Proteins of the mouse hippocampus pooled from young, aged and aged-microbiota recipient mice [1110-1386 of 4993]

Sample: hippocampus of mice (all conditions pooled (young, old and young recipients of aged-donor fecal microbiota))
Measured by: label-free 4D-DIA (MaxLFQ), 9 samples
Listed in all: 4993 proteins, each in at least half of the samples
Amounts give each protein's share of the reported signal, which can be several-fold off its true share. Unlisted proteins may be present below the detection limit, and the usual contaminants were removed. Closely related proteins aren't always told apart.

| Rank | Gene name | Protein name | Abundance (ppm) |
| --- | --- | --- | --- |
| 1110 | Twf1 | Twinfilin-1 | 110 |
| 1111 | Hmox2 | Heme oxygenase 2 | 110 |
| 1112 | Hepacam | Hepatic and glial cell adhesion molecule | 110 |
| 1113 | Nrxn2 | Neurexin-2 | 110 |
| 1114 | Clic4 | Chloride intracellular channel protein 4 | 110 |
| 1115 | Anxa11 | Annexin A11 | 110 |
| 1116 | Fbxo41 | F-box only protein 41 | 110 |
| 1117 | Dync1i1 | Cytoplasmic dynein 1 intermediate chain 1 | 110 |
| 1118 | Ilf2 | Interleukin enhancer-binding factor 2 | 110 |
| 1119 | G3bp2 | Ras GTPase-activating protein-binding protein 2 | 110 |
| 1120 | Ncald | Neurocalcin-delta | 110 |
| 1121 | Marcksl1 | MARCKS-related protein | 100 |
| 1122 | Ube2k | Ubiquitin-conjugating enzyme E2 K | 100 |
| 1123 | Lnpk | Endoplasmic reticulum junction formation protein lunapark | 100 |
| 1124 | Syt3 | Synaptotagmin-3 | 100 |
| 1125 | Bola2 | BolA-like protein 2 | 100 |
| 1126 | Ufc1 | Ubiquitin-fold modifier-conjugating enzyme 1 | 100 |
| 1127 | Nmral1 | NmrA-like family domain-containing protein 1 | 100 |
| 1128 | Gspt2 | Eukaryotic peptide chain release factor GTP-binding subunit ERF3B | 100 |
| 1129 | Cryl1 | Lambda-crystallin homolog | 100 |
| 1130 | Cyb5r1 | NADH-cytochrome b5 reductase 1 | 100 |
| 1131 | Rpl38 | Large ribosomal subunit protein eL38 | 100 |
| 1132 | Alg2 | Alpha-1,3/1,6-mannosyltransferase ALG2 | 100 |
| 1133 | Fahd2a | Oxaloacetate tautomerase Fahd2a, mitochondrial | 100 |
| 1134 | Eef1d | Elongation factor 1-delta | 100 |
| 1135 | Dlat | Dihydrolipoyllysine-residue acetyltransferase component of pyruvate dehydrogenase complex, mitochondrial | 100 |
| 1136 | Psph | Phosphoserine phosphatase | 100 |
| 1137 | Srsf7 | Serine/arginine-rich splicing factor 7 | 100 |
| 1138 | Crkl | Crk-like protein | 100 |
| 1139 | Ablim1 | Actin-binding LIM protein 1 | 100 |
| 1140 | Iqsec2 | IQ motif and SEC7 domain-containing protein 2 | 100 |
| 1141 | Dlgap1 | Disks large-associated protein 1 | 100 |
| 1142 | Slc30a1 | Proton-coupled zinc antiporter SLC30A1 | 100 |
| 1143 | Nckipsd | NCK-interacting protein with SH3 domain | 100 |
| 1144 | Pak2 | Serine/threonine-protein kinase PAK 2 | 100 |
| 1145 | Psmb5 | Proteasome subunit beta type-5 | 100 |
| 1146 | Ddx1 | ATP-dependent RNA helicase DDX1 | 100 |
| 1147 | Yars1 | Tyrosine--tRNA ligase, cytoplasmic | 100 |
| 1148 | Gap43 | Neuromodulin | 100 |
| 1149 | Carmil2 | Capping protein, Arp2/3 and myosin-I linker protein 2 | 100 |
| 1150 | Twf2 | Twinfilin-2 | 100 |
| 1151 | Strap | Serine-threonine kinase receptor-associated protein | 100 |
| 1152 | Nisch | Nischarin | 100 |
| 1153 | Myo1d | Unconventional myosin-Id | 100 |
| 1154 | Lrpprc | Leucine-rich PPR motif-containing protein, mitochondrial | 100 |
| 1155 | Ttyh1 | Protein tweety homolog 1 | 100 |
| 1156 | Tpm4 | Tropomyosin alpha-4 chain | 100 |
| 1157 | Nae1 | NEDD8-activating enzyme E1 regulatory subunit | 100 |
| 1158 | Elavl2 | ELAV-like protein 2 | 100 |
| 1159 | Lta4h | Leukotriene A-4 hydrolase | 100 |
| 1160 | Pmm1 | Phosphomannomutase 1 | 100 |
| 1161 | Rps15a | Small ribosomal subunit protein uS8 | 100 |
| 1162 | Myo18a | Unconventional myosin-XVIIIa | 100 |
| 1163 | Nos1 | Nitric oxide synthase 1 | 100 |
| 1164 | Ube2o | (E3-independent) E2 ubiquitin-conjugating enzyme UBE2O | 100 |
| 1165 | Vars1 | Valine--tRNA ligase | 100 |
| 1166 | Cpne7 | Copine-7 | 100 |
| 1167 | Ppme1 | Protein phosphatase methylesterase 1 | 100 |
| 1168 | H2bc21/H2bc26 | Histone H2B type 2-E | 100 |
| 1169 | Scrn3 | Secernin-3 | 100 |
| 1170 | Gabarapl2 | Gamma-aminobutyric acid receptor-associated protein-like 2 | 100 |
| 1171 | Them4 | Acyl-coenzyme A thioesterase THEM4 | 100 |
| 1172 | Pithd1 | PITH domain-containing protein 1 | 100 |
| 1173 | Abhd16a | Phosphatidylserine lipase ABHD16A | 100 |
| 1174 | Strn4 | Striatin-4 | 100 |
| 1175 | Sik3 | Serine/threonine-protein kinase SIK3 | 100 |
| 1176 | Tiprl | TIP41-like protein | 99 |
| 1177 | Plpbp | Pyridoxal phosphate homeostasis protein | 99 |
| 1178 | Nudt10/Nudt11 | Diphosphoinositol polyphosphate phosphohydrolase 3-alpha | 99 |
| 1179 | Mtch2 | Mitochondrial carrier homolog 2 | 99 |
| 1180 | Snx27 | Sorting nexin-27 | 99 |
| 1181 | Fdps | Farnesyl pyrophosphate synthase | 99 |
| 1182 | Cnn3 | Calponin-3 | 99 |
| 1183 | Cacna1e | Voltage-dependent R-type calcium channel subunit alpha-1E | 99 |
| 1184 | Dync1li2 | Cytoplasmic dynein 1 light intermediate chain 2 | 99 |
| 1185 | Skt | Sickle tail protein | 98 |
| 1186 | Akap5 | A-kinase anchor protein 5 | 98 |
| 1187 | Rpl9 | Large ribosomal subunit protein uL6 | 98 |
| 1188 | Arhgef6 | Rho guanine nucleotide exchange factor 6 | 98 |
| 1189 | Relch | RAB11-binding protein RELCH | 98 |
| 1190 | Ap1m1 | AP-1 complex subunit mu-1 | 97 |
| 1191 | Fhl1 | Four and a half LIM domains protein 1 | 97 |
| 1192 | Ipo7 | Importin-7 | 97 |
| 1193 | Stim2 | Stromal interaction molecule 2 | 97 |
| 1194 | Araf | Serine/threonine-protein kinase A-Raf | 97 |
| 1195 | Pde2a | cGMP-dependent 3',5'-cyclic phosphodiesterase | 97 |
| 1196 | Npm1 | Nucleophosmin | 97 |
| 1197 | Ank3 | Ankyrin-3 | 97 |
| 1198 | Sec31a | Protein transport protein Sec31A | 97 |
| 1199 | Ccdc88a | Girdin | 97 |
| 1200 | Ift22 | Intraflagellar transport protein 22 homolog | 97 |
| 1201 | Kbtbd11 | Kelch repeat and BTB domain-containing protein 11 | 97 |
| 1202 | Fis1 | Mitochondrial fission 1 protein | 97 |
| 1203 | Slc4a4 | Electrogenic sodium bicarbonate cotransporter 1 | 96 |
| 1204 | Gdap1l1 | Ganglioside-induced differentiation-associated protein 1-like 1 | 96 |
| 1205 | Pccb | Propionyl-CoA carboxylase beta chain, mitochondrial | 96 |
| 1206 | Rpl23a | Large ribosomal subunit protein uL23 | 96 |
| 1207 | Cbr3 | Carbonyl reductase [NADPH] 3 | 96 |
| 1208 | Svip | Small VCP/p97-interacting protein | 95 |
| 1209 | Tollip | Toll-interacting protein | 95 |
| 1210 | Prpsap2 | Phosphoribosyl pyrophosphate synthase-associated protein 2 | 95 |
| 1211 | Cttnbp2 | Cortactin-binding protein 2 | 95 |
| 1212 | Pgd | 6-phosphogluconate dehydrogenase, decarboxylating | 95 |
| 1213 | Rgs7 | Regulator of G-protein signaling 7 | 94 |
| 1214 | Pdap1 | 28 kDa heat- and acid-stable phosphoprotein | 94 |
| 1215 | Slc7a14 | Solute carrier family 7 member 14 | 94 |
| 1216 | Dnajc11 | DnaJ homolog subfamily C member 11 | 94 |
| 1217 | Tomm40 | Mitochondrial import receptor subunit TOM40 homolog | 94 |
| 1218 | Tmem11 | Transmembrane protein 11, mitochondrial | 94 |
| 1219 | Arl1 | ADP-ribosylation factor-like protein 1 | 94 |
| 1220 | Adcy3 | Adenylate cyclase type 3 | 94 |
| 1221 | Arcn1 | Coatomer subunit delta | 94 |
| 1222 | Epn2 | Epsin-2 | 94 |
| 1223 | Nrxn1 | Neurexin-1 | 93 |
| 1224 | Serinc1 | Serine incorporator 1 | 93 |
| 1225 | Dad1 | Dolichyl-diphosphooligosaccharide--protein glycosyltransferase subunit DAD1 | 93 |
| 1226 | Uggt1 | UDP-glucose:glycoprotein glucosyltransferase 1 | 93 |
| 1227 | Pck2 | Phosphoenolpyruvate carboxykinase [GTP], mitochondrial | 93 |
| 1228 | Tln2 | Talin-2 | 93 |
| 1229 | Tsg101 | Tumor susceptibility gene 101 protein | 93 |
| 1230 | Dhrs1 | Dehydrogenase/reductase SDR family member 1 | 93 |
| 1231 | Cse1l | Exportin-2 | 92 |
| 1232 | Upf1 | Regulator of nonsense transcripts 1 | 92 |
| 1233 | Git1 | ARF GTPase-activating protein GIT1 | 92 |
| 1234 | Hint3 | Adenosine 5'-monophosphoramidase HINT3 | 92 |
| 1235 | Plppr2 | Phospholipid phosphatase-related protein type 2 | 92 |
| 1236 | Prpf8 | Pre-mRNA-processing-splicing factor 8 | 92 |
| 1237 | Rock2 | Rho-associated protein kinase 2 | 92 |
| 1238 | Cmas | N-acylneuraminate cytidylyltransferase | 92 |
| 1239 | Ppp1r2 | Protein phosphatase inhibitor 2 | 92 |
| 1240 | Rab3gap2 | Rab3 GTPase-activating protein non-catalytic subunit | 92 |
| 1241 | Nono | Non-POU domain-containing octamer-binding protein | 92 |
| 1242 | Erlin2 | Erlin-2 | 91 |
| 1243 | Appl1 | DCC-interacting protein 13-alpha | 91 |
| 1244 | Lrrc59 | Leucine-rich repeat-containing protein 59 | 91 |
| 1245 | Acad8 | Isobutyryl-CoA dehydrogenase, mitochondrial | 91 |
| 1246 | Ndufab1 | Acyl carrier protein, mitochondrial | 91 |
| 1247 | Sri | Sorcin | 91 |
| 1248 | Drg2 | Developmentally-regulated GTP-binding protein 2 | 90 |
| 1249 | Ap1g1 | AP-1 complex subunit gamma-1 | 90 |
| 1250 | Sgta | Small glutamine-rich tetratricopeptide repeat-containing protein alpha | 90 |
| 1251 | Usp14 | Ubiquitin carboxyl-terminal hydrolase 14 | 90 |
| 1252 | Fxr2 | RNA-binding protein FXR2 | 90 |
| 1253 | Acsf2 | Medium-chain acyl-CoA ligase ACSF2, mitochondrial | 90 |
| 1254 | Nbea | Neurobeachin | 90 |
| 1255 | Rpl4 | Large ribosomal subunit protein uL4 | 90 |
| 1256 | Tomm40l | Mitochondrial import receptor subunit TOM40B | 90 |
| 1257 | Kcna1 | Potassium voltage-gated channel subfamily A member 1 | 89 |
| 1258 | Cul3 | Cullin-3 | 89 |
| 1259 | Bcl2l13 | Bcl-2-like protein 13 | 89 |
| 1260 | Ddx6 | Probable ATP-dependent RNA helicase DDX6 | 89 |
| 1261 | Gad2 | Glutamate decarboxylase 2 | 89 |
| 1262 | Frrs1l | DOMON domain-containing protein FRRS1L | 89 |
| 1263 | Dnaja1 | DnaJ homolog subfamily A member 1 | 89 |
| 1264 | Chgb | Secretogranin-1 | 89 |
| 1265 | Mink1 | Misshapen-like kinase 1 | 89 |
| 1266 | Grm3 | Metabotropic glutamate receptor 3 | 89 |
| 1267 | C1qtnf4 | Complement C1q tumor necrosis factor-related protein 4 | 88 |
| 1268 | Aspa | Aspartoacylase | 88 |
| 1269 | Gripap1 | GRIP1-associated protein 1 | 88 |
| 1270 | Gstz1 | Maleylacetoacetate isomerase | 88 |
| 1271 | Slc6a6 | Sodium- and chloride-dependent taurine transporter | 88 |
| 1272 | Psmd3 | 26S proteasome non-ATPase regulatory subunit 3 | 88 |
| 1273 | Smpd3 | Sphingomyelin phosphodiesterase 3 | 88 |
| 1274 | Pitpna | Phosphatidylinositol transfer protein alpha isoform | 88 |
| 1275 | Sec13 | Protein SEC13 homolog | 87 |
| 1276 | Gpr37l1 | G-protein coupled receptor 37-like 1 | 87 |
| 1277 | Macrod2 | ADP-ribose glycohydrolase MACROD2 | 87 |
| 1278 | Rpl28 | Large ribosomal subunit protein eL28 | 87 |
| 1279 | Nde1 | Nuclear distribution protein nudE homolog 1 | 87 |
| 1280 | Tm9sf3 | Transmembrane 9 superfamily member 3 | 87 |
| 1281 | Gk | Glycerol kinase | 87 |
| 1282 | Hopx | Homeodomain-only protein | 87 |
| 1283 | Atp9a | Probable phospholipid-transporting ATPase IIA | 87 |
| 1284 | Psd3 | PH and SEC7 domain-containing protein 3 | 87 |
| 1285 | Mecp2 | Methyl-CpG-binding protein 2 | 87 |
| 1286 | Ptbp2 | Polypyrimidine tract-binding protein 2 | 86 |
| 1287 | Cops7a | COP9 signalosome complex subunit 7a | 86 |
| 1288 | Ptprs | Receptor-type tyrosine-protein phosphatase S | 86 |
| 1289 | Pi4ka | Phosphatidylinositol 4-kinase alpha | 86 |
| 1290 | Itsn2 | Intersectin-2 | 86 |
| 1291 | Tbc1d24 | TBC1 domain family member 24 | 86 |
| 1292 | Fah | Fumarylacetoacetase | 86 |
| 1293 | Rpl31 | Large ribosomal subunit protein eL31 | 86 |
| 1294 | Abhd12 | Lysophosphatidylserine lipase ABHD12 | 86 |
| 1295 | Plcl2 | Inactive phospholipase C-like protein 2 | 86 |
| 1296 | Rasgrf2 | Ras-specific guanine nucleotide-releasing factor 2 | 86 |
| 1297 | Sacm1l | Phosphatidylinositol-3-phosphatase SAC1 | 86 |
| 1298 | Gpr37 | Prosaposin receptor GPR37 | 86 |
| 1299 | Ctnnd2 | Catenin delta-2 | 85 |
| 1300 | Uqcrq | Cytochrome b-c1 complex subunit 8 | 85 |
| 1301 | Rpl36a | Large ribosomal subunit protein eL42 | 85 |
| 1302 | Nt5c | 5'(3')-deoxyribonucleotidase, cytosolic type | 85 |
| 1303 | Ppp2r5a | Serine/threonine-protein phosphatase 2A 56 kDa regulatory subunit alpha isoform | 85 |
| 1304 | Hgs | Hepatocyte growth factor-regulated tyrosine kinase substrate | 85 |
| 1305 | Pdcd5 | Programmed cell death protein 5 | 85 |
| 1306 | Nampt | Nicotinamide phosphoribosyltransferase | 85 |
| 1307 | Gpc1 | Glypican-1 | 85 |
| 1308 | Cadm3 | Cell adhesion molecule 3 | 85 |
| 1309 | Daam1 | Disheveled-associated activator of morphogenesis 1 | 84 |
| 1310 | Nwd2 | NACHT and WD repeat domain-containing protein 2 | 84 |
| 1311 | Sec61b | Protein transport protein Sec61 subunit beta | 84 |
| 1312 | Tmx2 | Thioredoxin-related transmembrane protein 2 | 84 |
| 1313 | Por | NADPH--cytochrome P450 reductase | 84 |
| 1314 | Atad3a | ATPase family AAA domain-containing protein 3A | 84 |
| 1315 | L2hgdh | L-2-hydroxyglutarate dehydrogenase, mitochondrial | 84 |
| 1316 | Creld1 | Protein disulfide isomerase Creld1 | 84 |
| 1317 | Map7d1 | MAP7 domain-containing protein 1 | 84 |
| 1318 | Setd7 | Histone-lysine N-methyltransferase SETD7 | 84 |
| 1319 | Elfn2 | Protein phosphatase 1 regulatory subunit 29 | 84 |
| 1320 | Ndufaf4 | NADH dehydrogenase [ubiquinone] 1 alpha subcomplex assembly factor 4 | 84 |
| 1321 | Dnaja3 | DnaJ homolog subfamily A member 3, mitochondrial | 84 |
| 1322 | Nnt | NAD(P) transhydrogenase, mitochondrial | 84 |
| 1323 | Mfn2 | Mitofusin-2 | 84 |
| 1324 | Cmpk2 | UMP-CMP kinase 2, mitochondrial | 84 |
| 1325 | Slc16a1 | Monocarboxylate transporter 1 | 84 |
| 1326 | Epn1 | Epsin-1 | 84 |
| 1327 | Itsn1 | Intersectin-1 | 84 |
| 1328 | Myh9 | Myosin-9 | 84 |
| 1329 | Ankrd17 | Ankyrin repeat domain-containing protein 17 | 84 |
| 1330 | Sgtb | Small glutamine-rich tetratricopeptide repeat-containing protein beta | 83 |
| 1331 | L1cam | Neural cell adhesion molecule L1 | 83 |
| 1332 | Acly | ATP-citrate synthase | 83 |
| 1333 | Tomm5 | Mitochondrial import receptor subunit TOM5 homolog | 83 |
| 1334 | Vps25 | Vacuolar protein-sorting-associated protein 25 | 83 |
| 1335 | Gdpd1 | Lysophospholipase D GDPD1 | 83 |
| 1336 | Ube3a | Ubiquitin-protein ligase E3A | 83 |
| 1337 | Capn2 | Calpain-2 catalytic subunit | 83 |
| 1338 | Lrrc47 | Leucine-rich repeat-containing protein 47 | 83 |
| 1339 | Cstb | Cystatin-B | 83 |
| 1340 | Dclk2 | Serine/threonine-protein kinase DCLK2 | 83 |
| 1341 | Sfxn1 | Sideroflexin-1 | 83 |
| 1342 | Nap1l4 | Nucleosome assembly protein 1-like 4 | 83 |
| 1343 | Wars1 | Tryptophan--tRNA ligase, cytoplasmic | 82 |
| 1344 | Rnf214 | RING finger protein 214 | 82 |
| 1345 | Tgfbrap1 | Transforming growth factor-beta receptor-associated protein 1 | 82 |
| 1346 | Pdia6 | Protein disulfide-isomerase A6 | 82 |
| 1347 | Timm9 | Mitochondrial import inner membrane translocase subunit Tim9 | 82 |
| 1348 | Dnajb6 | DnaJ homolog subfamily B member 6 | 82 |
| 1349 | Dzank1 | Double zinc ribbon and ankyrin repeat-containing protein 1 | 82 |
| 1350 | Comt | Catechol O-methyltransferase | 82 |
| 1351 | Rab31 | Ras-related protein Rab-31 | 82 |
| 1352 | Lypla2 | Acyl-protein thioesterase 2 | 82 |
| 1353 | Pgrmc2 | Membrane-associated progesterone receptor component 2 | 82 |
| 1354 | Fubp1 | Far upstream element-binding protein 1 | 82 |
| 1355 | Rwdd2a | RWD domain-containing protein 2A | 82 |
| 1356 | Trappc2l | Trafficking protein particle complex subunit 2-like protein | 81 |
| 1357 | Vgf | Neurosecretory protein VGF | 81 |
| 1358 | Phactr1 | Phosphatase and actin regulator 1 | 81 |
| 1359 | Lrrc7 | Leucine-rich repeat-containing protein 7 | 81 |
| 1360 | Khdrbs3 | KH domain-containing, RNA-binding, signal transduction-associated protein 3 | 81 |
| 1361 | Macf1 | Microtubule-actin cross-linking factor 1, isoforms 1/2/3/4 | 81 |
| 1362 | Etf1 | Eukaryotic peptide chain release factor subunit 1 | 81 |
| 1363 | Kpna6 | Importin subunit alpha-7 | 81 |
| 1364 | Acad9 | Complex I assembly factor ACAD9, mitochondrial | 81 |
| 1365 | Slc25a23 | Mitochondrial adenyl nucleotide antiporter SLC25A23 | 81 |
| 1366 | Ghitm | Growth hormone-inducible transmembrane protein | 81 |
| 1367 | Exoc7 | Exocyst complex component 7 | 81 |
| 1368 | Nop56 | Nucleolar protein 56 | 80 |
| 1369 | Syt12 | Synaptotagmin-12 | 80 |
| 1370 | Dctn3 | Dynactin subunit 3 | 80 |
| 1371 | Eif3k | Eukaryotic translation initiation factor 3 subunit K | 80 |
| 1372 | Rabggta | Geranylgeranyl transferase type-2 subunit alpha | 80 |
| 1373 | Shank2 | SH3 and multiple ankyrin repeat domains protein 2 | 80 |
| 1374 | Exoc2 | Exocyst complex component 2 | 80 |
| 1375 | Ociad1 | OCIA domain-containing protein 1 | 80 |
| 1376 | Ccsap | Centriole, cilia and spindle-associated protein | 80 |
| 1377 | Plaa | Phospholipase A-2-activating protein | 80 |
| 1378 | Klc1 | Kinesin light chain 1 | 79 |
| 1379 | Ndel1 | Nuclear distribution protein nudE-like 1 | 79 |
| 1380 | Sae1 | SUMO-activating enzyme subunit 1 | 79 |
| 1381 | Syt7 | Synaptotagmin-7 | 79 |
| 1382 | Dgkg | Diacylglycerol kinase gamma | 79 |
| 1383 | Rnmt | mRNA cap guanine-N(7) methyltransferase | 79 |
| 1384 | Sfxn3 | Sideroflexin-3 | 79 |
| 1385 | Psmd9 | 26S proteasome non-ATPase regulatory subunit 9 | 79 |
| 1386 | Pcyox1 | Prenylcysteine oxidase 1 | 79 |